**Os01g0831200, BAG domain containing protein-like in Oryza sativa**

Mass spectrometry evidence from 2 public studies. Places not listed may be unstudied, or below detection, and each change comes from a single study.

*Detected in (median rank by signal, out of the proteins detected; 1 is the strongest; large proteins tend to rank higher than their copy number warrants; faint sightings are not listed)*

seed	#4000 of 6000 (1 study)
leaf	#5000 of 7700 (2 studies, 4600 to 5400)

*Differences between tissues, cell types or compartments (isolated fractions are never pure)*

seed vs leaf, in Oryza sativa: 2× higher (n=3)